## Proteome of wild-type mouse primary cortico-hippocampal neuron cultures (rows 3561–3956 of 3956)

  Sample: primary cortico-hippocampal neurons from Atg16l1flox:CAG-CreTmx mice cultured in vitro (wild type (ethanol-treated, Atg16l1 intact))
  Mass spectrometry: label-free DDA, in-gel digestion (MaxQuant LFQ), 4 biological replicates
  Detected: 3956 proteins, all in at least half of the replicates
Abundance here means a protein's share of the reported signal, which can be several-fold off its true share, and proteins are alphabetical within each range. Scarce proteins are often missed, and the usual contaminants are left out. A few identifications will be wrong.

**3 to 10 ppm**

| symbol | accession |
| --- | --- |
| 5730455P16Rik | Q9CYI0 |
| Aamdc | Q8R0P4 |
| Abcb8 | Q9CXJ4 |
| Abhd17b | Q7M759 |
| Acbd6 | Q9D061 |
| Ahsa2 | Q8N9S3 |
| Aida | Q8C4Q6 |
| Akt1s1 | Q9D1F4 |
| Amfr | Q9R049 |
| Ankh | Q9JHZ2 |
| Ankib1 | Q6ZPS6 |
| Ankrd50 | F7BE84 |
| Apba2 | P98084 |
| Arhgap26 | Q6ZQ82 |
| Arhgef1 | Q61210 |
| Arhgef18 | Q6P9R4 |
| Aspscr1 | Q8VBT9 |
| Atg16l1 | Q8C0J2 |
| Atrn | Q9WU60 |
| B3gat3 | P58158 |
| Baz1b | Q9Z277 |
| Bcl11a | Q9QYE3 |
| Ca5b | Q9QZA0 |
| Cbs | Q91WT9 |
| Cck | P09240 |
| Cdh6 | P97326 |
| Cdk11b | P24788 |
| Cers1 | P27545 |
| Cfap20 | Q8BTU1 |
| Ciao2b | Q9D187 |
| Cnot11 | Q9CWN7 |
| Cnot3 | Q8K0V4 |
| Cog6 | Q8R3I3 |
| Cog7 | Q3UM29 |
| Commd5 | Q8R395 |
| Coq3 | Q8BMS4 |
| Coq5 | Q9CXI0 |
| Cox15 | Q8BJ03 |
| Cpeb4 | Q7TN98 |
| Cpsf3 | Q9QXK7 |
| Cr1l | Q64735 |
| Crbn | Q8C7D2 |
| Creld2 | Q9CYA0 |
| Csnk1g3/Csnk1g2 | Q8C4X2 |
| Cspg5 | Q71M36 |
| Cstf1 | Q99LC2 |
| D2hgdh | Q8CIM3 |
| D430041D05Rik | D3YZ21 |
| Diras1 | Q91Z61 |
| Disp2 | Q8CIP5 |
| Dlgap1 | Q9D415 |
| Dnajc9 | Q91WN1 |
| Dock1 | Q8BUR4 |
| Dop1b | Q3UHQ6 |
| Dpp9 | Q8BVG4 |
| Dr1 | Q91WV0 |
| Drap1 | Q9D6N5 |
| Dut | Q9CQ43 |
| Dysf | Q9ESD7 |
| Elovl5 | Q8BHI7 |
| Elp6 | Q8BK75 |
| Enpp4 | Q8BTJ4 |
| Entpd2 | O55026 |
| Faah | O08914 |
| Fam107b | Q3TGF2 |
| Fam210a | Q8BGY7 |
| Fbxo3 | Q9DC63 |
| Fcho2 | Q3UQN2 |
| Fcsk | Q7TMC8 |
| Fez1 | Q8K0X8 |
| Fgf12 | P61329 |
| Fhl2 | O70433 |
| Fryl | F8VQ05 |
| Fto | Q8BGW1 |
| Galnt1 | O08912 |
| Gnal | Q8CGK7 |
| Gng4 | P50153 |
| Gnpat | P98192 |
| Gosr1 | O88630 |
| Gpam | Q61586 |
| Gpc3 | Q8CFZ4 |
| Gpr107 | Q8BUV8 |
| Gpr37l1 | Q99JG2 |
| Gtf3c4 | Q8BMQ2 |
| Gucy1a2 | F8VQK3 |
| Habp4 | Q9JKS5 |
| Heatr1 | G3X9B1 |
| Heatr3 | Q8BQM4 |
| Hgfac | Q9R098 |
| Hikeshi | Q9DD02 |
| Hk2 | O08528 |
| Hk3 | Q3TRM8 |
| Hmbs | P22907 |
| Hmgn5 | Q9JL35 |
| Ifitm2 | Q99J93 |
| Ints3 | Q7TPD0 |
| Irf2bp1 | Q8R3Y8 |
| Itih5 | Q8BJD1 |
| Kank2 | Q8BX02 |
| Kcmf1 | Q80UY2 |
| Kcna1/Kcna2/Kcna3 | P16388 |
| Kctd5 | Q8VC57 |
| Kiaa0513 | Q8R0A7 |
| Kif1b | Q60575 |
| Klhdc4 | Q921I2 |
| Kpna2 | P52293 |
| Larp4b | Q6A0A2 |
| Larp7 | Q05CL8 |
| Lars2 | Q8VDC0 |
| Lin7b | O88951 |
| Lrrc8c | Q8R502 |
| Lsm3 | P62311 |
| Lsm4 | Q9QXA5 |
| Lsm7 | Q9CQQ8 |
| Luzp1 | Q8R4U7 |
| Lyrm4 | Q8K215 |
| Magt1 | Q9CQY5 |
| Mal2 | Q8BI08 |
| Man2c1 | Q91W89 |
| Manba | Q8K2I4 |
| Mest | Q07646 |
| Met | P16056 |
| Micu3 | Q9CTY5 |
| Mipep | A6H611 |
| Mlycd | Q99J39 |
| Mocs2 | Q9Z224 |
| Mrpl20 | Q9CQL4 |
| Mrps17 | Q9CQE3 |
| Mrps18a | Q99N85 |
| Mrps6 | P58064 |
| Msh2 | P43247 |
| Mtmr1 | Q9Z2C4 |
| Mtmr6 | Q8VE11 |
| Mtnd1 | P03888 |
| Naa20 | P61600 |
| Naa30 | Q8CES0 |
| Nanp | Q9CPT3 |
| Nbas | E9Q411 |
| Ndnf | Q8C119 |
| Necab1 | Q8BG18 |
| Necab2 | Q91ZP9 |
| Necap2 | Q9D1J1 |
| Nid2 | O88322 |
| Nlgn1 | Q99K10 |
| Npc1 | O35604 |
| Nr2f1 | Q60632 |
| Nrp1 | P97333 |
| Nt5c3a | Q9D020 |
| Nucb2 | P81117 |
| Nudcd1 | Q6PIP5 |
| Nudt16 | Q6P3D0 |
| Nup133 | Q8R0G9 |
| Nxf1 | Q99JX7 |
| Omg | Q63912 |
| Osbpl10 | S4R1M9 |
| Osbpl2 | Q8BX94 |
| Osbpl6 | Q8BXR9 |
| Osgep | Q8BWU5 |
| Otulin | Q3UCV8 |
| Parl | Q5XJY4 |
| Pbx1 | P41778 |
| Pcbd2 | Q9CZL5 |
| Pcbp4 | P57724 |
| Pcdha10 | Q91Y20 |
| Pcid2 | Q8BFV2 |
| Pde4d | Q01063 |
| Phlda3 | Q9WV95 |
| Pi4kb | Q8BKC8 |
| Pik3c3 | Q6PF93 |
| Pik3ca | P42337 |
| Pin4 | Q9CWW6 |
| Plcb3 | P51432 |
| Plekha7 | Q3UIL6 |
| Plxna3 | P70208 |
| Pmvk | Q9D1G2 |
| Podxl | Q9R0M4 |
| Pofut2 | Q8VHI3 |
| Poglut3 | G5E897 |
| Pogz | Q8BZH4 |
| Polr2i | P60898 |
| Ppm1l | Q8BHN0 |
| Ppp1r11 | Q8K1L5 |
| Ppp1r1b | Q60829 |
| Ppp2r1b | Q7TNP2 |
| Ppp4r1 | Q8K2V1 |
| Prkab2 | Q6PAM0 |
| Prrc1 | Q3UPH1 |
| Psmb8 | P28063 |
| Psme3ip1 | Q91WE2 |
| Psmg2 | Q9EST4 |
| Ptdss2 | Q9Z1X2 |
| Ptprk | P35822 |
| Pwp1 | Q99LL5 |
| Q8C3W1 | Q8C3W1 |
| Rab2b | P59279 |
| Rab32 | Q9CZE3 |
| Rap2c | Q8BU31 |
| Rapgef1 | Q91ZZ2 |
| Rbfox3 | Q8BIF2 |
| Rgs10 | Q9CQE5 |
| Rgs17 | Q9QZB0 |
| Rmnd5a | Q80YQ8 |
| Rnaset2b/Rnaset2a | C0HKG6 |
| Rnf2 | Q9CQJ4 |
| Rnf213 | E9Q555 |
| Rrm1 | P07742 |
| Sacs | Q9JLC8 |
| Samd4b | Q80XS6 |
| Sart1 | Q9Z315 |
| Sash1 | P59808 |
| Scamp2 | Q9ERN0 |
| Scfd2 | Q8BTY8 |
| Sco2 | Q8VCL2 |
| Selenom | Q8VHC3 |
| Selenot | P62342 |
| Serinc3 | Q9QZI9 |
| Sfr1 | Q8BP27 |
| Sfrp1 | Q8C4U3 |
| Sh3bp4 | Q921I6 |
| Shank1 | D3YZU1 |
| Sirt5 | Q8K2C6 |
| Slc25a23 | Q6GQS1 |
| Slc2a13 | Q3UHK1 |
| Slc31a1 | Q8K211 |
| Slc33a1 | Q99J27 |
| Slc6a17 | Q8BJI1 |
| Slco1a4 | Q9EP96 |
| Smarcb1 | Q9Z0H3 |
| Smarcd3 | Q6P9Z1 |
| Snx9 | Q91VH2 |
| Soat1 | Q61263 |
| Sos1 | Q62245 |
| Speer4d | L7N261 |
| Srp19 | G5E8T3 |
| Srsf9 | Q9D0B0 |
| Ssu72 | Q9CY97 |
| Stambp | Q9CQ26 |
| Stard10 | Q9JMD3 |
| Stmn4 | P63042 |
| Stum | Q0VBF8 |
| Stx8 | O88983 |
| Tab1 | Q8CF89 |
| Tapt1 | Q4VBD2 |
| Tbc1d15 | Q9CXF4 |
| Tbce | Q8CIV8 |
| Tcirg1 | Q9JHF5 |
| Tenm3 | Q9WTS6 |
| Tfip11 | Q9ERA6 |
| Tgfbi | P82198 |
| Thoc2 | B1AZI6 |
| Thoc5 | Q8BKT7 |
| Timp3 | P39876 |
| Tlcd3b | Q7TNV1 |
| Tmbim6 | Q9D2C7 |
| Tmed3 | Q78IS1 |
| Tmed5 | Q9CXE7 |
| Tmeff1 | Q6PFE7 |
| Tmem126a | Q9D8Y1 |
| Tmem201 | A2A8U2 |
| Tmem214 | Q8BM55 |
| Tmem47 | Q9JJG6 |
| Top3b | Q9Z321 |
| Tor1b | Q9ER41 |
| Tor3a | Q9ER38 |
| Tpgs1 | Q99MS8 |
| Trip6 | Q9Z1Y4 |
| Tsc1 | Q9EP53 |
| Ttc19 | Q8CC21 |
| Ttc9b | Q9D6E4 |
| Ttyh2 | Q3TH73 |
| Tubgcp2 | Q921G8 |
| Txnrd2 | Q9JLT4 |
| Uap1 | Q91YN5 |
| Ube2e3/Ube2e2/Ube2e1 | P52483 |
| Ube2q1 | Q7TSS2 |
| Ubtd2/Ubtd1 | Q6PGH0 |
| Uck1 | P52623 |
| Uprt | B1AVZ0 |
| Usp8 | Q80U87 |
| Vkorc1l1 | Q6TEK5 |
| Wdr91 | Q7TMQ7 |
| Wnk2 | Q3UH66 |
| Yars2 | Q8BYL4 |
| Yif1b | Q9CX30 |
| Znf330 | Q922H9 |
| Zranb2 | Q9R020 |

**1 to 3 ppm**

| gene | accession |
| --- | --- |
| Abca3 | Q8R420 |
| Adcy1 | O88444 |
| Afg3l1 | Q920A7 |
| Agfg2 | Q80WC7 |
| Anapc2 | Q8BZQ7 |
| Ankle2 | Q6P1H6 |
| Ankrd44 | B2RXR6 |
| Anp32e | P97822 |
| Arfip2 | Q8K221 |
| Arhgap39 | P59281 |
| Bcar1 | Q61140 |
| Braf | P28028 |
| Brix1 | Q9DCA5 |
| Cacna1e/Cacna1a | Q61290 |
| Ccn1 | P18406 |
| Cldnd1 | Q9CQX5 |
| Cnot7 | Q60809 |
| Cog5 | Q8C0L8 |
| Cpsf1 | Q9EPU4 |
| Ctcf | Q61164 |
| Cyth1 | Q9QX11 |
| Daglb | Q91WC9 |
| Dido1 | Q8C9B9 |
| Dpcd | Q8BPA8 |
| Entpd5 | Q9WUZ9 |
| Exosc6 | Q8BTW3 |
| Fam234a | Q8C0Z1 |
| Fbxl15 | Q91W61 |
| Fbxo6 | Q9QZN4 |
| Fgd4 | Q91ZT5 |
| Fuom | Q8R2K1 |
| Gnpnat1 | Q9JK38 |
| Hecw1 | Q8K4P8 |
| Homer3 | Q99JP6 |
| Ift140 | E9PY46 |
| Ikbip | Q9DBZ1 |
| Ikbkb | O88351 |
| Il1rap | Q61730 |
| Ip6k1 | Q6PD10 |
| Itga3 | Q62470 |
| Jak1 | P52332 |
| Kiaa1549 | Q68FD9 |
| Leo1 | Q5XJE5 |
| Lmbrd2 | Q8C561 |
| Lrrc73 | B2RWC4 |
| Maea | Q4VC33 |
| Maip1 | Q8BHE8 |
| Matk | P41242 |
| Mfap1b/Mfap1a | C0HKD9 |
| Mrpl50 | Q8VDT9 |
| Mrps26 | Q80ZS3 |
| Ndufaf4 | Q9D1H6 |
| Nectin2 | P32507 |
| Nefh | P19246 |
| Nrp2 | O35375 |
| Ntaq1 | Q80WB5 |
| Nudt7 | Q99P30 |
| Nup85 | Q8R480 |
| Ormdl3 | Q9CPZ6 |
| P2rx7 | Q9Z1M0 |
| Pigu | Q8K358 |
| Pik3r4 | Q8VD65 |
| Pls1 | Q3V0K9 |
| Plxnc1 | Q9QZC2 |
| Pnma8b | G3X9N3 |
| Prodh | Q9WU79 |
| Prpf3 | Q922U1 |
| Prpf31 | Q8CCF0 |
| Psd | Q5DTT2 |
| Pxmp2 | P42925 |
| Pygl | Q9ET01 |
| Qrich1 | Q3UA37 |
| Rabgef1 | Q9JM13 |
| Rapgef4 | Q9EQZ6 |
| Rars2 | Q3U186 |
| Ripor1 | Q68FE6 |
| Rrp12 | Q6P5B0 |
| Sars2 | Q9JJL8 |
| Siae | P70665 |
| Slc9a7 | Q8BLV3 |
| Smchd1 | Q6P5D8 |
| Smyd5 | Q3TYX3 |
| Spag7 | Q7TNE3 |
| Sptbn4 | E9PX29 |
| Ssbp1 | Q9CYR0 |
| Ston1 | Q8CDJ8 |
| Sumf2 | Q8BPG6 |
| Synrg | Q5SV85 |
| Syt7 | Q9R0N7 |
| Tap2 | P36371 |
| Them6 | Q80ZW2 |
| Tiam1 | Q60610 |
| Tomm5 | B1AXP6 |
| Trmt10c | Q3UFY8 |
| Trmt6 | Q8CE96 |
| Ttc39c | Q8VE09 |
| Ttc9c | Q810A3 |
| Ubr3 | Q5U430 |
| Upp1 | P52624 |
| Usp46/Usp12 | P62069 |
| Wbp11 | Q923D5 |
| Wrnip1 | Q91XU0 |
| Zc3h4 | Q6ZPZ3 |
| Zfpl1 | Q9DB43 |
| Znf638 | Q61464 |

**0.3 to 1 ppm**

| gene | protein id |
| --- | --- |
| Fmnl1 | Q9JL26 |
| Higd1a | Q9JLR9 |
| Mettl13 | Q91YR5 |
| Ppip5k1/Ppip5k2 | A2ARP1 |
| Stk3 | Q9JI10 |